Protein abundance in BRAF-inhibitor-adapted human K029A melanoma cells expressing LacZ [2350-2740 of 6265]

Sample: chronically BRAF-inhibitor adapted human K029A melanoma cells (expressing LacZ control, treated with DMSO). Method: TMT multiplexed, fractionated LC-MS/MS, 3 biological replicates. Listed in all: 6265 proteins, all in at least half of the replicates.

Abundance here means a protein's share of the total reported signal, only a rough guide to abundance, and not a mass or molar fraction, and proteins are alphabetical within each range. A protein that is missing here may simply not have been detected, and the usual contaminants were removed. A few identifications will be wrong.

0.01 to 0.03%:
* A0A096LPI6 – Uncharacterized protein
* AAGAB – Alpha- and gamma-adaptin-binding protein p34
* AASS – Alpha-aminoadipic semialdehyde synthase, mitochondrial
* ABCB10 – ATP-binding cassette sub-family B member 10, mitochondrial
* ABCB7 – Iron-sulfur clusters transporter ABCB7, mitochondrial
* ABHD10 – Palmitoyl-protein thioesterase ABHD10, mitochondrial
* ABHD14B – Putative protein-lysine deacylase ABHD14B
* ABR – Active breakpoint cluster region-related protein
* ACAA1 – 3-ketoacyl-CoA thiolase, peroxisomal
* ACAA2 – 3-ketoacyl-CoA thiolase, mitochondrial
* ACP1 – Low molecular weight phosphotyrosine protein phosphatase
* AFG2B – ATPase family gene 2 protein homolog B
* AGRN – Agrin
* AHCYL2 – Adenosylhomocysteinase 3
* AIDA – Axin interactor, dorsalization-associated protein
* AIFM2 – Ferroptosis suppressor protein 1
* AKR7A2 – Aflatoxin B1 aldehyde reductase member 2
* AKT3 – RAC-gamma serine/threonine-protein kinase
* ALG5 – Dolichyl-phosphate beta-glucosyltransferase
* AMOTL2 – Angiomotin-like protein 2
* ANKFY1 – Rabankyrin-5
* ANKRD11 – Ankyrin repeat domain-containing protein 11
* AP4E1 – AP-4 complex subunit epsilon-1
* APEH – Acylamino-acid-releasing enzyme
* APEX2 – DNA-(apurinic or apyrimidinic site) endonuclease 2
* APP – Amyloid-beta precursor protein
* APRT – Adenine phosphoribosyltransferase
* ARFIP2 – Arfaptin-2
* ARHGAP17 – Rho GTPase-activating protein 17
* ARHGDIB – Rho GDP-dissociation inhibitor 2
* ARID1B – AT-rich interactive domain-containing protein 1B
* ARMC10 – Armadillo repeat-containing protein 10
* ARMC8 – Armadillo repeat-containing protein 8
* ARPC3 – Actin-related protein 2/3 complex subunit 3
* ASAH1 – Acid ceramidase
* ASF1A – Histone chaperone ASF1A
* ATF7IP – Activating transcription factor 7-interacting protein 1
* ATG7 – Ubiquitin-like modifier-activating enzyme ATG7
* ATP6V1D – V-type proton ATPase subunit D
* AUP1 – Lipid droplet-regulating VLDL assembly factor AUP1
* AURKA – Aurora kinase A
* BABAM1 – BRISC and BRCA1-A complex member 1
* BAG4 – BAG family molecular chaperone regulator 4
* BCAR1 – Breast cancer anti-estrogen resistance protein 1
* BTD – Biotinidase
* BTF3 – Transcription factor BTF3
* C12orf75 – Chromosome 12 open reading frame 75
* C5orf22 – UPF0489 protein C5orf22
* C8orf33 – UPF0488 protein C8orf33
* CAMK4 – Calcium/calmodulin-dependent protein kinase type IV
* CAMSAP1 – Calmodulin-regulated spectrin-associated protein 1
* CAND2 – Cullin-associated NEDD8-dissociated protein 2
* CANT1 – Soluble calcium-activated nucleotidase 1
* CAP2 – Adenylyl cyclase-associated protein 2
* CAPG – Macrophage-capping protein
* CAPN7 – Calpain-7
* CCDC51 – Mitochondrial potassium channel
* CCDC88A – Girdin
* CCN2 – CCN family member 2
* CCNT1 – Cyclin-T1
* CD320 – CD320 antigen
* CDC23 – Cell division cycle protein 23 homolog
* CDC45 – Cell division control protein 45 homolog
* CDC5L – Cell division cycle 5-like protein
* CDK4 – Cyclin-dependent kinase 4
* CDKN2C – Cyclin-dependent kinase 4 inhibitor C
* CEP131 – Centrosomal protein of 131 kDa
* CEP43 – Centrosomal protein 43
* CEP83 – Centrosomal protein of 83 kDa
* CHCHD3 – MICOS complex subunit
* CHERP – Calcium homeostasis endoplasmic reticulum protein
* CHUK – Inhibitor of nuclear factor kappa-B kinase subunit alpha
* CLTA – Clathrin light chain A
* CMAS – N-acylneuraminate cytidylyltransferase
* CNN3 – Calponin-3
* COG1 – Conserved oligomeric Golgi complex subunit 1
* COG5 – Conserved oligomeric Golgi complex subunit 5
* COIL – Coilin
* COL9A3 – Collagen alpha-3(IX) chain
* COQ3 – Ubiquinone biosynthesis O-methyltransferase, mitochondrial
* COX19 – Cytochrome c oxidase assembly protein COX19
* CPT1A – Carnitine O-palmitoyltransferase 1, liver isoform
* CRACR2A – EF-hand calcium-binding domain-containing protein 4B
* CREBBP – CREB-binding protein
* CSTF1 – Cleavage stimulation factor subunit 1
* CXorf38 – Uncharacterized protein CXorf38
* DCAF7 – DDB1- and CUL4-associated factor 7
* DCTN4 – Dynactin subunit 4
* DFFA – DNA fragmentation factor subunit alpha
* DIAPH3 – Protein diaphanous homolog 3
* DIP2B – Disco-interacting protein 2 homolog B
* DNAJB4 – DnaJ homolog subfamily B member 4
* DNAJC10 – DnaJ homolog subfamily C member 10
* DNPEP – Aspartyl aminopeptidase, isoform CRA_c
* DPYSL5 – Dihydropyrimidinase-related protein 5
* DRG2 – Developmentally-regulated GTP-binding protein 2
* DSCC1 – Sister chromatid cohesion protein DCC1
* DTD1 – D-aminoacyl-tRNA deacylase 1
* DTNBP1 – Dysbindin
* DYNC1LI2 – Cytoplasmic dynein 1 light intermediate chain 2
* DYNLL2 – Dynein light chain 2, cytoplasmic
* EDEM3 – ER degradation-enhancing alpha-mannosidase-like protein 3
* EEF1AKMT2 – EEF1A lysine methyltransferase 2
* EFL1 – Elongation factor-like GTPase 1
* EIF2D – Eukaryotic translation initiation factor 2D
* ELMO1 – Engulfment and cell motility protein 1
* ELP3 – Elongator complex protein 3
* EPS8 – Epidermal growth factor receptor kinase substrate 8
* ERBB3 – Receptor tyrosine-protein kinase erbB-3
* ERF – ETS domain-containing transcription factor ERF
* ERI3 – ERI1 exoribonuclease 3
* ERMP1 – Endoplasmic reticulum metallopeptidase 1
* EXOSC4 – Exosome complex component RRP41
* F8A1 – 40-kDa huntingtin-associated protein
* FAF1 – FAS-associated factor 1
* FAM114A1 – Protein NOXP20
* FAM169A – Soluble lamin-associated protein of 75 kDa
* FBXL18 – F-box/LRR-repeat protein 18
* FGD4 – FYVE, RhoGEF and PH domain-containing protein 4
* FHIP2A – FHF complex subunit HOOK interacting protein 2A
* FLAD1 – FAD synthase
* FMNL3 – Formin-like protein 3
* FTH1 – Ferritin heavy chain
* GABPA – GA-binding protein alpha chain
* GDA – Guanine deaminase
* GJA9-MYCBP – c-Myc-binding protein
* GLCE – D-glucuronyl C5-epimerase
* GLTP – Glycolipid transfer protein
* GNA11 – Guanine nucleotide-binding protein subunit alpha-11
* GNPNAT1 – Glucosamine 6-phosphate N-acetyltransferase
* GOLGA5 – Golgin subfamily A member 5
* GPATCH2 – G patch domain-containing protein 2
* GPS1 – COP9 signalosome complex subunit 1
* GRIPAP1 – GRIP1-associated protein 1
* GSS – Glutathione synthetase
* GSTCD – Glutathione S-transferase C-terminal domain-containing protein
* GSTO1 – Glutathione S-transferase omega-1
* GTF2B – Transcription initiation factor IIB
* GTF3C2 – General transcription factor 3C polypeptide 2
* GTPBP10 – GTP-binding protein 10
* HACL1 – 2-hydroxyacyl-CoA lyase 1
* HAUS2 – HAUS augmin-like complex subunit 2
* HDAC2 – Histone deacetylase 2
* HEATR5A – HEAT repeat-containing protein 5A
* HEXA – Beta-hexosaminidase
* HGH1 – Protein HGH1 homolog
* HLA-DPA1 – HLA class II histocompatibility antigen, DP alpha 1 chain
* HSF1 – Heat shock factor protein 1
* ICAM1 – Intercellular adhesion molecule 1
* ID1 – DNA-binding protein inhibitor ID-1
* IMPDH1 – Inosine-5'-monophosphate dehydrogenase 1
* INPP5K – Inositol polyphosphate 5-phosphatase K
* INTS13 – Integrator complex subunit 13
* INTS2 – Integrator complex subunit 2
* IST1 – IST1 homolog
* ISY1 – Pre-mRNA-splicing factor ISY1 homolog
* ITGA2 – Integrin alpha-2
* ITSN2 – Intersectin-2
* KANK2 – KN motif and ankyrin repeat domain-containing protein 2
* KCTD10 – BTB/POZ domain-containing adapter for CUL3-mediated RhoA degradation protein 3
* KCTD3 – BTB/POZ domain-containing protein KCTD3
* KDSR – 3-ketodihydrosphingosine reductase
* KGD4 – Alpha-ketoglutarate dehydrogenase component 4
* KIF21A – Kinesin-like protein KIF21A
* KIF5A – Kinesin heavy chain isoform 5A
* KNOP1 – Lysine-rich nucleolar protein 1
* LACTB2 – Endoribonuclease LACTB2
* LAMA5 – Laminin subunit alpha-5
* LAMTOR5 – Ragulator complex protein LAMTOR5
* LANCL2 – LanC-like protein 2
* LARP4B – La-related protein 4B
* LEMD2 – LEM domain-containing protein 2
* LENG8 – Leukocyte receptor cluster member 8
* LMAN2 – Vesicular integral-membrane protein VIP36
* LNPEP – Leucyl-cystinyl aminopeptidase
* LRATD2 – Protein LRATD2
* LRSAM1 – E3 ubiquitin-protein ligase LRSAM1
* LSM4 – U6 snRNA-associated Sm-like protein LSm4
* LZTFL1 – Leucine zipper transcription factor-like protein 1
* MAP2K1 – Dual specificity mitogen-activated protein kinase kinase 1
* MAP4K4 – Mitogen-activated protein kinase kinase kinase kinase 4
* MAPKAPK3 – MAP kinase-activated protein kinase 3
* MAPRE1 – Microtubule-associated protein RP/EB family member 1
* MBNL1 – Muscleblind-like protein 1
* MCRS1 – Microspherule protein 1
* MED15 – Mediator of RNA polymerase II transcription subunit 15
* MED29 – Intersex-like (Drosophila)
* MET – Hepatocyte growth factor receptor
* MIX23 – Protein MIX23
* MLST8 – Target of rapamycin complex subunit LST8
* MON2 – Protein MON2 homolog
* MOV10 – Helicase MOV-10
* MPDZ – Multiple PDZ domain protein
* MPST – 3-mercaptopyruvate sulfurtransferase
* MRPL1 – Large ribosomal subunit protein uL1m
* MRPL13 – Large ribosomal subunit protein uL13m
* MRPL14 – Large ribosomal subunit protein uL14m
* MRPL15 – Large ribosomal subunit protein uL15m
* MRPL21 – Large ribosomal subunit protein bL21m
* MRPL28 – Large ribosomal subunit protein bL28m
* MRPL3 – 39S ribosomal protein L3, mitochondrial
* MRPL9 – Large ribosomal subunit protein bL9m
* MRPS34 – 28S ribosomal protein S34, mitochondrial
* MT-ND5 – NADH-ubiquinone oxidoreductase chain 5
* MTERF3 – Transcription termination factor 3, mitochondrial
* MTHFS – 5-formyltetrahydrofolate cyclo-ligase
* NAB2 – NGFI-A-binding protein 2
* NCKAP1 – Nck-associated protein 1
* NCLN – BOS complex subunit NCLN
* NDC1 – Nucleoporin NDC1
* NDUFV1 – NADH dehydrogenase [ubiquinone] flavoprotein 1, mitochondrial
* NEDD4L – E3 ubiquitin-protein ligase NEDD4-like
* NEFL – Neurofilament light polypeptide
* NFRKB – Nuclear factor related to kappa-B-binding protein
* NFYA – Nuclear transcription factor Y subunit alpha
* NIBAN1 – Protein Niban 1
* NME7 – Nucleoside diphosphate kinase homolog 7
* NOA1 – Nitric oxide-associated protein 1
* NOC4L – Nucleolar complex protein 4 homolog
* NOTCH1 – Neurogenic locus notch homolog protein 1
* NRBP1 – Nuclear receptor-binding protein
* NRDE2 – Nuclear exosome regulator NRDE2
* NSUN5 – 28S rRNA (cytosine-C(5))-methyltransferase
* NUDCD3 – NudC domain-containing protein 3
* NUTF2 – Nuclear transport factor 2
* OBSL1 – Obscurin-like protein 1
* OSTF1 – Osteoclast-stimulating factor 1
* P3H3 – Prolyl 3-hydroxylase 3
* PABIR1 – PPP2R1A-PPP2R2A-interacting phosphatase regulator 1
* PAIP1 – Polyadenylate-binding protein-interacting protein 1
* PBDC1 – Protein PBDC1
* PDCD10 – Programmed cell death protein 10
* PGP – Glycerol-3-phosphate phosphatase
* PGRMC2 – Membrane-associated progesterone receptor component 2
* PHAX – Phosphorylated adapter RNA export protein
* PHF23 – PHD finger protein 23
* PIGS – GPI-anchor transamidase component PIGS
* PIH1D1 – PIH1 domain-containing protein 1
* PITRM1 – Presequence protease, mitochondrial
* PKMYT1 – Membrane-associated tyrosine- and threonine-specific cdc2-inhibitory kinase
* PKN2 – Serine/threonine-protein kinase N2
* PLCD3 – 1-phosphatidylinositol 4,5-bisphosphate phosphodiesterase delta-3
* PLP2 – Proteolipid protein 2
* PMS2 – Mismatch repair endonuclease PMS2
* PODXL – Podocalyxin
* POGLUT1 – Protein O-glucosyltransferase 1
* POLR2H – DNA-directed RNA polymerases I, II, and III subunit RPABC3
* POLR2L – DNA-directed RNA polymerases I, II, and III subunit RPABC5
* PPP2R3A – Serine/threonine-protein phosphatase 2A regulatory subunit B'' subunit alpha
* PPP4C – Serine/threonine-protein phosphatase 4 catalytic subunit
* PRAME – Melanoma antigen preferentially expressed in tumors
* PREX1 – Phosphatidylinositol 3,4,5-trisphosphate-dependent Rac exchanger 1 protein
* PRKCA – Protein kinase C alpha type
* PRP4K – Serine/threonine-protein kinase PRP4 homolog
* PSMA2 – Proteasome subunit alpha type
* PSMD14 – 26S proteasome non-ATPase regulatory subunit 14
* PTK7 – Inactive tyrosine-protein kinase 7
* PTMA – Prothymosin alpha
* PTPN2 – Tyrosine-protein phosphatase non-receptor type 2
* PTRH2 – Peptidyl-tRNA hydrolase 2, mitochondrial
* PURA – Transcriptional activator protein Pur-alpha
* PYCR2 – Pyrroline-5-carboxylate reductase 2
* QNG1 – Queuosine 5'-phosphate N-glycosylase/hydrolase
* RAB12 – Ras-related protein Rab-12
* RAD54L2 – Helicase ARIP4
* RASA1 – Ras GTPase-activating protein 1
* RBBP5 – Retinoblastoma-binding protein 5
* RBM15 – RNA-binding protein 15
* RCL1 – RNA 3'-terminal phosphate cyclase-like protein
* RCN1 – Reticulocalbin-1
* REPS1 – RalBP1-associated Eps domain-containing protein 1
* RETSAT – All-trans-retinol 13,14-reductase
* RHOT2 – Mitochondrial Rho GTPase 2
* RIPK2 – Receptor-interacting serine/threonine-protein kinase 2
* RNASEH2A – Ribonuclease H2 subunit A
* RNASEH2B – Ribonuclease H2 subunit B
* RNASEL – 2-5A-dependent ribonuclease
* RPA2 – Replication protein A 32 kDa subunit
* RPAP1 – RNA polymerase II-associated protein 1
* RPL23A – 60S ribosomal protein L23a
* RPL27 – Large ribosomal subunit protein eL27
* RPL30 – Large ribosomal subunit protein eL30
* RPL35 – Large ribosomal subunit protein uL29
* RPL38 – Large ribosomal subunit protein eL38
* RPS14 – Small ribosomal subunit protein uS11
* RRP1B – Ribosomal RNA processing protein 1 homolog B
* RRS1 – Ribosome biogenesis regulatory protein homolog
* RTL1 – Retrotransposon-like protein 1
* RTRAF – RNA transcription, translation and transport factor protein
* RUFY1 – RUN and FYVE domain-containing protein 1
* RXRB – Retinoic acid receptor RXR-beta
* S100A6 – Protein S100-A6
* SAMHD1 – Deoxynucleoside triphosphate triphosphohydrolase SAMHD1
* SEC61B – Protein transport protein Sec61 subunit beta
* SEC62 – Translocation protein SEC62
* SECISBP2L – Selenocysteine insertion sequence-binding protein 2-like
* SEMA3B – Semaphorin-3B
* SEPTIN10 – Septin 10, isoform CRA_c
* SETDB1 – Histone-lysine N-methyltransferase SETDB1
* SH3BP4 – SH3 domain-binding protein 4
* SHCBP1 – SHC SH2 domain-binding protein 1
* SKA1 – SKA complex subunit 1
* SKA3 – Spindle and kinetochore-associated protein 3
* SKIC2 – Superkiller complex protein 2
* SLC25A1 – Tricarboxylate transport protein, mitochondrial
* SLC25A12 – Electrogenic aspartate/glutamate antiporter SLC25A12, mitochondrial
* SLC38A2 – Sodium-coupled neutral amino acid symporter 2
* SLC43A3 – Equilibrative nucleobase transporter 1
* SLC5A3 – Sodium/myo-inositol cotransporter
* SMARCB1 – SWI/SNF-related matrix-associated actin-dependent regulator of chromatin subfamily B member 1
* SMG1 – Serine/threonine-protein kinase SMG1
* SNU13 – NHP2-like protein 1
* SNX12 – Sorting nexin-12
* SORBS2 – Sorbin and SH3 domain-containing protein 2
* SORD – Sorbitol dehydrogenase
* SOS1 – Son of sevenless homolog 1
* SPECC1 – Cytospin-B
* SPTLC1 – Serine palmitoyltransferase 1
* SRP14 – Signal recognition particle 14 kDa protein
* SRSF2 – Serine/arginine-rich splicing factor 2
* SSBP1 – Single-stranded DNA-binding protein, mitochondrial
* STAT3 – Signal transducer and activator of transcription 3
* STK24 – Serine/threonine-protein kinase 24
* STK4 – Serine/threonine-protein kinase 4
* STOM – Stomatin
* STUB1 – E3 ubiquitin-protein ligase CHIP
* STX5 – Syntaxin-5
* SUN2 – SUN domain-containing protein 2
* SUPT20H – Transcription factor SPT20 homolog
* SURF6 – Surfeit locus protein 6
* SYNM – Synemin
* TARBP1 – tRNA (guanosine(18)-2'-O)-methyltransferase TARBP1
* TARS2 – Threonine--tRNA ligase, mitochondrial
* TAX1BP3 – Tax1-binding protein 3
* TBK1 – Serine/threonine-protein kinase TBK1
* TBL2 – Transducin beta-like protein 2
* TBX3 – T-box transcription factor TBX3
* TECR – Very-long-chain enoyl-CoA reductase
* TFAP2C – Transcription factor AP-2 gamma
* TFAP4 – Transcription factor AP-4
* TFB2M – Dimethyladenosine transferase 2, mitochondrial
* TGS1 – Trimethylguanosine synthase
* THG1L – Probable tRNA(His) guanylyltransferase
* TIAL1 – Nucleolysin TIAR
* TIMM10 – Mitochondrial import inner membrane translocase subunit Tim10
* TLE3 – Transducin-like enhancer protein 3
* TNS3 – Tensin-3
* TOM1L1 – TOM1-like protein 1
* TOMM20 – Mitochondrial import receptor subunit TOM20 homolog
* TOP3A – DNA topoisomerase 3-alpha
* TOP3B – DNA topoisomerase 3-beta-1
* TOR1AIP2 – Torsin-1A-interacting protein 2
* TP53RK – EKC/KEOPS complex subunit TP53RK
* TPRKB – EKC/KEOPS complex subunit TPRKB
* TRAM1 – Translocating chain-associated membrane protein 1
* TRIM27 – Zinc finger protein RFP
* TRIP11 – Thyroid receptor-interacting protein 11
* TRMT13 – tRNA:m(4)X modification enzyme TRM13 homolog
* TSPYL1 – Testis-specific Y-encoded-like protein 1
* TSSC4 – U5 small nuclear ribonucleoprotein TSSC4
* TTF1 – Transcription termination factor 1
* TTF2 – Transcription termination factor 2
* TTI2 – TELO2-interacting protein 2
* TUBGCP2 – Gamma-tubulin complex component 2
* TXNL4A – Thioredoxin-like protein 4A
* UBA3 – NEDD8-activating enzyme E1 catalytic subunit
* UBE2J2 – Ubiquitin-conjugating enzyme E2 J2
* UBL5 – Ubiquitin-like protein 5
* UBXN7 – UBX domain-containing protein 7
* UROD – Uroporphyrinogen decarboxylase
* USP28 – Ubiquitin carboxyl-terminal hydrolase 28
* VCPIP1 – Deubiquitinating protein VCPIP1
* VPS13A – Intermembrane lipid transfer protein VPS13A
* VPS39 – Vam6/Vps39-like protein
* VRK1 – Serine/threonine-protein kinase VRK1
* VWA8 – von Willebrand factor A domain-containing protein 8
* WASH2P – WAS protein family homolog 2
* WDFY1 – WD repeat and FYVE domain-containing protein 1
* WWTR1 – WW domain-containing transcription regulator protein 1
* YKT6 – Synaptobrevin homolog YKT6
* YTHDF2 – YTH domain-containing family protein 2
* ZC3H14 – Zinc finger CCCH domain-containing protein 14
* ZGPAT – Zinc finger CCCH-type with G patch domain-containing protein
* ZMYM1 – Zinc finger MYM-type protein 1
* ZNF106 – Zinc finger protein 106
* ZNF207 – BUB3-interacting and GLEBS motif-containing protein ZNF207
* ZNF281 – Zinc finger protein 281
* ZNF318 – Zinc finger protein 318
* ZNHIT6 – Box C/D snoRNA protein 1
* ZWILCH – Protein zwilch homolog
* ZWINT – Outer kinetochore KNL1 complex subunit ZWINT